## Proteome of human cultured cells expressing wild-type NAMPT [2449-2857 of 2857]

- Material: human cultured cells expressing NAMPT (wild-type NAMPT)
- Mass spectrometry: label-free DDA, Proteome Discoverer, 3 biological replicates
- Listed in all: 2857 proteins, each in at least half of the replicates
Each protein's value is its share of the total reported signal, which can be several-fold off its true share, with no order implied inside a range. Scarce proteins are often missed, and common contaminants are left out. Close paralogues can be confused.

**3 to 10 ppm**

| gene | protein name |
| --- | --- |
| AAMDC | Mth938 domain-containing protein |
| AASS | Alpha-aminoadipic semialdehyde synthase, mitochondrial |
| ABHD11 | sn-1-specific diacylglycerol lipase ABHD11 |
| ACAD11 | Acyl-CoA dehydrogenase family member 11 |
| ACOT8 | Acyl-coenzyme A thioesterase 8 |
| ACSF2 | Medium-chain acyl-CoA ligase ACSF2, mitochondrial |
| ACSF3 | Malonate--CoA ligase ACSF3, mitochondrial |
| ADD3 | Gamma-adducin |
| ADI1 | Acireductone dioxygenase |
| ADISSP | Adipose-secreted signaling protein |
| ADPGK | ADP-dependent glucokinase |
| AGFG1 | Arf-GAP domain and FG repeat-containing protein 1 |
| AKAP1 | A-kinase anchor protein 1, mitochondrial |
| AKAP8 | A-kinase anchor protein 8 |
| ALCAM | CD166 antigen |
| ALG10 | Dol-P-Glc:Glc(2)Man(9)GlcNAc(2)-PP-Dol alpha-1,2-glucosyltransferase |
| ANKFY1 | Rabankyrin-5 |
| AP3M1 | AP-3 complex subunit mu-1 |
| AP3S1 | AP-3 complex subunit sigma-1 |
| APOL2 | Apolipoprotein L2 |
| ARGLU1 | Arginine and glutamate-rich protein 1 |
| ARMC6 | Armadillo repeat-containing protein 6 |
| ARMCX3 | Armadillo repeat-containing X-linked protein 3 |
| ARMT1 | Damage-control phosphatase ARMT1 |
| ATL2 | Atlastin-2 |
| ATP1B1 | Sodium/potassium-transporting ATPase subunit beta-1 |
| ATP6V1D | V-type proton ATPase subunit D |
| ATPAF2 | ATP synthase mitochondrial F1 complex assembly factor 2 |
| ATXN2 | Ataxin-2 |
| AURKB | Aurora kinase B |
| BABAM2 | BRISC and BRCA1-A complex member 2 |
| BACC1 | BPTF-associated chromatin complex component 1 |
| BAG3 | BAG family molecular chaperone regulator 3 |
| BAP1 | Ubiquitin carboxyl-terminal hydrolase BAP1 |
| BOD1L1 | Biorientation of chromosomes in cell division protein 1-like 1 |
| C11orf54 | Ester hydrolase C11orf54 |
| CCDC25 | Coiled-coil domain-containing protein 25 |
| CCNK | Cyclin-K |
| CDC27 | Cell division cycle protein 27 homolog |
| CDC45 | Cell division control protein 45 homolog |
| CDK9 | Cyclin-dependent kinase 9 |
| CEP170 | Centrosomal protein of 170 kDa |
| CETN2 | Centrin-2 |
| CHLSN | Protein cholesin |
| CHMP4A | Charged multivesicular body protein 4a |
| CHRAC1 | Chromatin accessibility complex protein 1 |
| CIAO1 | Probable cytosolic iron-sulfur protein assembly protein CIAO1 |
| CKAP2 | Cytoskeleton-associated protein 2 |
| CLASP1 | CLIP-associating protein 1 |
| CLN5 | Bis(monoacylglycero)phosphate synthase CLN5 |
| CLPTM1L | Lipid scramblase CLPTM1L |
| CNOT9 | CCR4-NOT transcription complex subunit 9 |
| COASY | Bifunctional coenzyme A synthase |
| COPS7B | COP9 signalosome complex subunit 7b |
| CORO7 | Coronin-7 |
| CTSL | Procathepsin L |
| CUX1 | Protein CASP |
| CWC22 | Pre-mRNA-splicing factor CWC22 homolog |
| CYP20A1 | Cytochrome P450 20A1 |
| DBR1 | Lariat debranching enzyme |
| DDX19B | ATP-dependent RNA helicase DDX19B |
| DDX55 | ATP-dependent RNA helicase DDX55 |
| DHX40 | Probable ATP-dependent RNA helicase DHX40 |
| DHX8 | ATP-dependent RNA helicase DHX8 |
| DNAJC10 | DnaJ homolog subfamily C member 10 |
| DNAJC13 | DnaJ homolog subfamily C member 13 |
| DTD1 | D-aminoacyl-tRNA deacylase 1 |
| DYNLRB1 | Dynein light chain roadblock-type 1 |
| EHD4 | EH domain-containing protein 4 |
| EIF2D | Eukaryotic translation initiation factor 2D |
| EIF4E2 | Eukaryotic translation initiation factor 4E type 2 |
| EPS15 | Epidermal growth factor receptor substrate 15 |
| ERAL1 | GTPase Era, mitochondrial |
| ESF1 | ESF1 homolog |
| EXOC3 | Exocyst complex component 3 |
| EXOSC3 | Exosome complex component RRP40 |
| EXOSC5 | Exosome complex component RRP46 |
| FBXO22 | F-box only protein 22 |
| FOS | Protein c-Fos |
| FOXRED1 | FAD-dependent oxidoreductase domain-containing protein 1 |
| GALE | UDP-glucose 4-epimerase |
| GCA | Grancalcin |
| GCLM | Glutamate--cysteine ligase regulatory subunit |
| GEMIN6 | Gem-associated protein 6 |
| GLRX | Glutaredoxin-1 |
| GNL1 | Guanine nucleotide-binding protein-like 1 |
| GOLGA2 | Golgin subfamily A member 2 |
| GOLIM4 | Golgi integral membrane protein 4 |
| GOLPH3 | Golgi phosphoprotein 3 |
| GOSR1 | Golgi SNAP receptor complex member 1 |
| GPAA1 | GPI-anchor transamidase component GPAA1 |
| GPKOW | G-patch domain and KOW motifs-containing protein |
| GPR89B | Golgi pH regulator B |
| GPX4 | Phospholipid hydroperoxide glutathione peroxidase GPX4 |
| GTPBP3 | 5-taurinomethyluridine-[tRNA] synthase subunit GTPB3, mitochondrial |
| GYG1 | Glycogenin-1 |
| HAUS6 | HAUS augmin-like complex subunit 6 |
| HDHD3 | Haloacid dehalogenase-like hydrolase domain-containing protein 3 |
| HELLS | Lymphoid-specific helicase |
| HGS | Hepatocyte growth factor-regulated tyrosine kinase substrate |
| HIRIP3 | HIRA-interacting protein 3 |
| HMGA2 | High mobility group protein HMGI-C |
| IBA57 | Iron-sulfur cluster assembly factor IBA57, mitochondrial |
| IFIT2 | Interferon-induced protein with tetratricopeptide repeats 2 |
| IFT25 | Intraflagellar transport protein 25 homolog |
| IMPACT | Protein IMPACT |
| IPO8 | Importin-8 |
| KHDRBS3 | KH domain-containing, RNA-binding, signal transduction-associated protein 3 |
| KLC2 | Kinesin light chain 2 |
| KNTC1 | Kinetochore-associated protein 1 |
| L1RE1 | LINE-1 retrotransposable element ORF1 protein |
| L2HGDH | L-2-hydroxyglutarate dehydrogenase, mitochondrial |
| LAMTOR5 | Ragulator complex protein LAMTOR5 |
| LGALS1 | Galectin-1 |
| LPCAT3 | Lysophospholipid acyltransferase 5 |
| LRBA | Lipopolysaccharide-responsive and beige-like anchor protein |
| LSM14A | Protein LSM14 homolog A |
| LUC7L | Putative RNA-binding protein Luc7-like 1 |
| LYPLAL1 | Lysophospholipase-like protein 1 |
| LYRM4 | LYR motif-containing protein 4 |
| LZIC | Protein LZIC |
| MAP1B | Microtubule-associated protein 1B |
| MCCC1 | Methylcrotonoyl-CoA carboxylase subunit alpha, mitochondrial |
| MECP2 | Methyl-CpG-binding protein 2 |
| MECR | Enoyl-[acyl-carrier-protein] reductase, mitochondrial |
| MED15 | Mediator of RNA polymerase II transcription subunit 15 |
| MFN2 | Mitofusin-2 |
| MIA2 | Melanoma inhibitory activity protein 2 |
| MINPP1 | Multiple inositol polyphosphate phosphatase 1 |
| MORF4L1 | Mortality factor 4-like protein 1 |
| MRPL28 | Large ribosomal subunit protein bL28m |
| MRPL35 | Large ribosomal subunit protein bL35m |
| MRPS21 | Small ribosomal subunit protein bS21m |
| MSTO1 | Protein misato homolog 1 |
| MTOR | Serine/threonine-protein kinase mTOR |
| MTX3 | Metaxin-3 |
| MYO1C | Unconventional myosin-Ic |
| NAA20 | N-alpha-acetyltransferase 20 |
| NCAPG2 | Condensin-2 complex subunit G2 |
| NCAPH2 | Condensin-2 complex subunit H2 |
| NDRG3 | Protein NDRG3 |
| NDUFA7 | NADH dehydrogenase [ubiquinone] 1 alpha subcomplex subunit 7 |
| NDUFAF7 | Protein arginine methyltransferase NDUFAF7, mitochondrial |
| NECAP2 | Adaptin ear-binding coat-associated protein 2 |
| NELFA | Negative elongation factor A |
| NELFE | Negative elongation factor E |
| NHERF1 | Na(+)/H(+) exchange regulatory cofactor NHE-RF1 |
| NKAP | NF-kappa-B-activating protein |
| NRM | Nurim |
| NUDT19 | Acyl-coenzyme A diphosphatase NUDT19 |
| OGT | UDP-N-acetylglucosamine--peptide N-acetylglucosaminyltransferase 110 kDa subunit |
| ORC2 | Origin recognition complex subunit 2 |
| ORMDL3 | ORM1-like protein 3 |
| OSBPL11 | Oxysterol-binding protein-related protein 11 |
| OSBPL8 | Oxysterol-binding protein-related protein 8 |
| OSBPL9 | Oxysterol-binding protein-related protein 9 |
| OTUD6B | Deubiquitinase OTUD6B |
| PAAF1 | Proteasomal ATPase-associated factor 1 |
| PACSIN2 | Protein kinase C and casein kinase substrate in neurons protein 2 |
| PAM16 | Mitochondrial import inner membrane translocase subunit TIM16 |
| PAPOLA | Poly(A) polymerase alpha |
| PARN | Poly(A)-specific ribonuclease PARN |
| PARS2 | Probable proline--tRNA ligase, mitochondrial |
| PDCL3 | Phosducin-like protein 3 |
| PDP1 | [Pyruvate dehydrogenase [acetyl-transferring]]-phosphatase 1, mitochondrial |
| PDPR | Pyruvate dehydrogenase phosphatase regulatory subunit, mitochondrial |
| PFKFB2 | 6-phosphofructo-2-kinase/fructose-2,6-bisphosphatase 2 |
| PHC2 | Polyhomeotic-like protein 2 |
| PIH1D1 | PIH1 domain-containing protein 1 |
| PITHD1 | PITH domain-containing protein 1 |
| PLBD2 | Putative phospholipase B-like 2 |
| PLCG1 | 1-phosphatidylinositol 4,5-bisphosphate phosphodiesterase gamma-1 |
| PLGRKT | Plasminogen receptor (KT) |
| POFUT1 | GDP-fucose protein O-fucosyltransferase 1 |
| POLA2 | DNA polymerase alpha subunit B |
| POLD3 | DNA polymerase delta subunit 3 |
| POLR3A | DNA-directed RNA polymerase III subunit RPC1 |
| POLR3C | DNA-directed RNA polymerase III subunit RPC3 |
| POLRMT | DNA-directed RNA polymerase, mitochondrial |
| POM121C | Nuclear envelope pore membrane protein POM 121C |
| PPM1B | Protein phosphatase 1B |
| PPP2R5C | Serine/threonine-protein phosphatase 2A 56 kDa regulatory subunit gamma isoform |
| PPP3CA | Protein phosphatase 3 catalytic subunit alpha |
| PPP4R2 | Serine/threonine-protein phosphatase 4 regulatory subunit 2 |
| PRKAR1A | cAMP-dependent protein kinase type I-alpha regulatory subunit |
| PRKCD | Protein kinase C delta type |
| PRORP | Mitochondrial ribonuclease P catalytic subunit |
| PRPF38A | Pre-mRNA-splicing factor 38A |
| PRPS2 | Ribose-phosphate pyrophosphokinase 2 |
| PSEN2 | Presenilin-2 |
| PSME3IP1 | PSME3-interacting protein |
| PSMG3 | Proteasome assembly chaperone 3 |
| PUM1 | Pumilio homolog 1 |
| PXMP2 | Peroxisomal membrane protein 2 |
| PYM1 | Partner of Y14 and mago |
| RAB3GAP1 | Rab3 GTPase-activating protein catalytic subunit |
| RABGAP1 | Rab GTPase-activating protein 1 |
| RABGGTA | Geranylgeranyl transferase type-2 subunit alpha |
| RAC3 | Ras-related C3 botulinum toxin substrate 3 |
| RANBP9 | Ran-binding protein 9 |
| RBM10 | RNA-binding protein 10 |
| RBM22 | Pre-mRNA-splicing factor RBM22 |
| RBM27 | RNA-binding protein 27 |
| RBM5 | RNA-binding protein 5 |
| RBP1 | Retinol-binding protein 1 |
| RCOR1 | REST corepressor 1 |
| RIC8A | Chaperone Ric-8A |
| RIOX2 | Ribosomal oxygenase 2 |
| RMDN1 | Regulator of microtubule dynamics protein 1 |
| RNMT | mRNA cap guanine-N(7) methyltransferase |
| RPE | Ribulose-phosphate 3-epimerase |
| RPP38 | Ribonuclease P protein subunit p38 |
| RPRD2 | Regulation of nuclear pre-mRNA domain-containing protein 2 |
| SAP30BP | SAP30-binding protein |
| SCARB1 | Scavenger receptor class B member 1 |
| SEC11C | Signal peptidase complex catalytic subunit SEC11C |
| SEC23B | Protein transport protein Sec23B |
| SEC24B | Protein transport protein Sec24B |
| SEC24D | Protein transport protein Sec24D |
| SENP3 | Sentrin-specific protease 3 |
| SEPTIN8 | Septin-8 |
| SKIC2 | Superkiller complex protein 2 |
| SLC30A7 | Zinc transporter 7 |
| SLC30A9 | Proton-coupled zinc antiporter SLC30A9, mitochondrial |
| SLC35B2 | Adenosine 3'-phospho 5'-phosphosulfate transporter 1 |
| SMARCAD1 | SWI/SNF-related matrix-associated actin-dependent regulator of chromatin subfamily A containing DEAD/H box 1 |
| SMS | Spermine synthase |
| SNAP29 | Synaptosomal-associated protein 29 |
| SNCA | Alpha-synuclein |
| SNIP1 | Smad nuclear-interacting protein 1 |
| SPEN | Msx2-interacting protein |
| SRBD1 | S1 RNA-binding domain-containing protein 1 |
| SREK1 | Splicing regulatory glutamine/lysine-rich protein 1 |
| STAM | Signal transducing adapter molecule 1 |
| STIM1 | Stromal interaction molecule 1 |
| STK11IP | Serine/threonine-protein kinase 11-interacting protein |
| SWAP70 | Switch-associated protein 70 |
| SYNGR1 | Synaptogyrin-1 |
| TBC1D4 | TBC1 domain family member 4 |
| TBCD | Tubulin-specific chaperone D |
| TELO2 | Telomere length regulation protein TEL2 homolog |
| TERF2 | Telomeric repeat-binding factor 2 |
| TERF2IP | Telomeric repeat-binding factor 2-interacting protein 1 |
| THEM4 | Acyl-coenzyme A thioesterase THEM4 |
| TIGAR | Fructose-2,6-bisphosphatase TIGAR |
| TIMM29 | Mitochondrial import inner membrane translocase subunit Tim29 |
| TM9SF1 | Transmembrane 9 superfamily member 1 |
| TMEM201 | Transmembrane protein 201 |
| TMEM209 | Transmembrane protein 209 |
| TMEM245 | Transmembrane protein 245 |
| TMOD3 | Tropomodulin-3 |
| TMUB1 | Transmembrane and ubiquitin-like domain-containing protein 1 |
| TOX4 | TOX high mobility group box family member 4 |
| TPRKB | EKC/KEOPS complex subunit TPRKB |
| TRIP6 | Thyroid receptor-interacting protein 6 |
| TRMT5 | tRNA (guanine(37)-N(1))-methyltransferase |
| TTC27 | Tetratricopeptide repeat protein 27 |
| TXLNG | Gamma-taxilin |
| UBAP2 | Ubiquitin-associated protein 2 |
| UHRF1 | E3 ubiquitin-protein ligase UHRF1 |
| USP7 | Ubiquitin carboxyl-terminal hydrolase 7 |
| VAMP3 | Vesicle-associated membrane protein 3 |
| VPS25 | Vacuolar protein-sorting-associated protein 25 |
| WARS2 | Tryptophan--tRNA ligase, mitochondrial |
| WDR11 | WD repeat-containing protein 11 |
| WDR26 | WD repeat-containing protein 26 |
| WDR55 | WD repeat-containing protein 55 |
| WDR6 | tRNA (34-2'-O)-methyltransferase regulator WDR6 |
| WDR74 | WD repeat-containing protein 74 |
| WNK1 | Serine/threonine-protein kinase WNK1 |
| XAB2 | Pre-mRNA-splicing factor SYF1 |
| YTHDF2 | YTH domain-containing family protein 2 |
| ZNF346 | Zinc finger protein 346 |
| ZNF622 | Cytoplasmic 60S subunit biogenesis factor ZNF622 |

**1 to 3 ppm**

| gene | name |
| --- | --- |
| AARSD1 | Alanyl-tRNA editing protein Aarsd1 |
| ABCC1 | Multidrug resistance-associated protein 1 |
| ACSL1 | Long-chain-fatty-acid--CoA ligase 1 |
| ACTR10 | Actin-related protein 10 |
| AGAP3 | Arf-GAP with GTPase, ANK repeat and PH domain-containing protein 3 |
| AGPAT1 | 1-acyl-sn-glycerol-3-phosphate acyltransferase alpha |
| AP1S2 | AP-1 complex subunit sigma-2 |
| ARG1 | Arginase-1 |
| ARHGEF2 | Rho guanine nucleotide exchange factor 2 |
| ASCC3 | Activating signal cointegrator 1 complex subunit 3 |
| ATAD2 | ATPase family AAA domain-containing protein 2 |
| ATP6V0A2 | V-type proton ATPase 116 kDa subunit a 2 |
| AUH | Methylglutaconyl-CoA hydratase, mitochondrial |
| BAIAP2 | BAR/IMD domain-containing adapter protein 2 |
| BRCC3 | Lys-63-specific deubiquitinase BRCC36 |
| CAMK1 | Calcium/calmodulin-dependent protein kinase type 1 |
| CASP6 | Caspase-6 |
| CC2D1A | Coiled-coil and C2 domain-containing protein 1A |
| CCNB1 | G2/mitotic-specific cyclin-B1 |
| CCNT1 | Cyclin-T1 |
| CCS | Copper chaperone for superoxide dismutase |
| CD276 | CD276 antigen |
| CELF2 | CUGBP Elav-like family member 2 |
| CFAP298 | Cilia- and flagella-associated protein 298 |
| CHTF18 | Chromosome transmission fidelity protein 18 homolog |
| CIP2A | Protein CIP2A |
| CNOT3 | CCR4-NOT transcription complex subunit 3 |
| COG4 | Conserved oligomeric Golgi complex subunit 4 |
| CXADR | Coxsackievirus and adenovirus receptor |
| DHX29 | ATP-dependent RNA helicase DHX29 |
| DIDO1 | Death-inducer obliterator 1 |
| DNAJB12 | DnaJ homolog subfamily B member 12 |
| DPY19L1 | Protein C-mannosyl-transferase DPY19L1 |
| DUS3L | tRNA-dihydrouridine(47) synthase [NAD(P)(+)]-like |
| EEFSEC | Selenocysteine-specific elongation factor |
| ELP3 | Elongator complex protein 3 |
| ENY2 | Transcription and mRNA export factor ENY2 |
| ERAP1 | Endoplasmic reticulum aminopeptidase 1 |
| EXOC5 | Exocyst complex component 5 |
| EYA3 | Protein phosphatase EYA3 |
| EZH2 | Histone-lysine N-methyltransferase EZH2 |
| FAM114A2 | Protein FAM114A2 |
| FDFT1 | Squalene synthase |
| FLAD1 | FAD synthase |
| FOXK1 | Forkhead box protein K1 |
| GAK | Cyclin-G-associated kinase |
| GLG1 | Golgi apparatus protein 1 |
| GNE | Bifunctional UDP-N-acetylglucosamine 2-epimerase/N-acetylmannosamine kinase |
| GPR180 | Integral membrane protein GPR180 |
| HDGFL3 | Hepatoma-derived growth factor-related protein 3 |
| HTATIP2 | Protein HTATIP2 |
| INCENP | Inner centromere protein |
| INTS3 | Integrator complex subunit 3 |
| JUN | Transcription factor Jun |
| KIAA1143 | Uncharacterized protein KIAA1143 |
| KIF1C | Kinesin-like protein KIF1C |
| KIN | DNA/RNA-binding protein KIN17 |
| L3HYPDH | Trans-3-hydroxy-L-proline dehydratase |
| LARP4B | La-related protein 4B |
| LSM14B | Protein LSM14 homolog B |
| MAPK8 | Mitogen-activated protein kinase 8 |
| MED20 | Mediator of RNA polymerase II transcription subunit 20 |
| MED23 | Mediator of RNA polymerase II transcription subunit 23 |
| METAP2 | Methionine aminopeptidase 2 |
| MKRN2 | E3 ubiquitin-protein ligase makorin-2 |
| NAPG | Gamma-soluble NSF attachment protein |
| NCAPD3 | Condensin-2 complex subunit D3 |
| NUBP1 | Cytosolic Fe-S cluster assembly factor NUBP1 |
| NUCB1 | Nucleobindin-1 |
| OGA | Protein O-GlcNAcase |
| OGFOD1 | Prolyl 3-hydroxylase OGFOD1 |
| ORC3 | Origin recognition complex subunit 3 |
| P4HA2 | Prolyl 4-hydroxylase subunit alpha-2 |
| PALLD | Palladin |
| PANK4 | 4'-phosphopantetheine phosphatase |
| PIGS | GPI-anchor transamidase component PIGS |
| PIP4K2C | Phosphatidylinositol 5-phosphate 4-kinase type-2 gamma |
| PLS1 | Plastin-1 |
| POLR2G | DNA-directed RNA polymerase II subunit RPB7 |
| PPM1A | Protein phosphatase 1A |
| PREPL | Prolyl endopeptidase-like |
| PRKAA1 | 5'-AMP-activated protein kinase catalytic subunit alpha-1 |
| PRUNE1 | Exopolyphosphatase PRUNE1 |
| PTBP2 | Polypyrimidine tract-binding protein 2 |
| QRSL1 | Glutamyl-tRNA(Gln) amidotransferase subunit A, mitochondrial |
| RAVER1 | Ribonucleoprotein PTB-binding 1 |
| RBBP6 | E3 ubiquitin-protein ligase RBBP6 |
| RBFOX2 | RNA binding protein fox-1 homolog 2 |
| RBM33 | RNA-binding protein 33 |
| RBM42 | RNA-binding protein 42 |
| RCC1L | RCC1-like G exchanging factor-like protein |
| REPS1 | RalBP1-associated Eps domain-containing protein 1 |
| RETSAT | All-trans-retinol 13,14-reductase |
| RINT1 | RAD50-interacting protein 1 |
| S100A8 | Protein S100-A8 |
| SEPHS2 | Selenide, water dikinase 2 |
| SFXN2 | Sideroflexin-2 |
| SLC25A17 | Peroxisomal membrane protein PMP34 |
| SLC27A4 | Long-chain fatty acid transport protein 4 |
| SLC35A4 | SLC35A4 upstream open reading frame protein |
| SMNDC1 | Survival of motor neuron-related-splicing factor 30 |
| SNX27 | Sorting nexin-27 |
| SRCAP | Helicase SRCAP |
| SRPK2 | SRSF protein kinase 2 |
| STAMBP | STAM-binding protein |
| STAT1 | Signal transducer and activator of transcription 1-alpha/beta |
| STK3 | Serine/threonine-protein kinase 3 |
| STRN | Striatin |
| STXBP1 | Syntaxin-binding protein 1 |
| SUOX | Sulfite oxidase, mitochondrial |
| TAB1 | TGF-beta-activated kinase 1 and MAP3K7-binding protein 1 |
| THNSL1 | Threonine synthase-like 1 |
| TRABD | TraB domain-containing protein |
| TRAPPC5 | Trafficking protein particle complex subunit 5 |
| TRIP12 | E3 ubiquitin-protein ligase TRIP12 |
| TRIP4 | Activating signal cointegrator 1 |
| TRUB1 | Pseudouridylate synthase TRUB1 |
| UBQLN4 | Ubiquilin-4 |
| UNC119B | Protein unc-119 homolog B |
| UPF2 | Regulator of nonsense transcripts 2 |
| VPS11 | Vacuolar protein sorting-associated protein 11 homolog |
| WASF2 | Actin-binding protein WASF2 |
| WASL | Actin nucleation-promoting factor WASL |
| WDR73 | Integrator complex assembly factor WDR73 |
| WRNIP1 | ATPase WRNIP1 |
| YTHDC2 | 3'-5' RNA helicase YTHDC2 |

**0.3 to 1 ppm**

| gene | name |
| --- | --- |
| ABAT | 4-aminobutyrate aminotransferase, mitochondrial |
| BRAT1 | Integrator complex assembly factor BRAT1 |
| DOHH | Deoxyhypusine hydroxylase |
| GCFC2 | Intron Large complex component GCFC2 |
| GCLC | Glutamate--cysteine ligase catalytic subunit |
| KIAA2013 | Uncharacterized protein KIAA2013 |
| NSMCE3 | Non-structural maintenance of chromosomes element 3 homolog |
| PHF14 | PHD finger protein 14 |
| VPS51 | Vacuolar protein sorting-associated protein 51 homolog |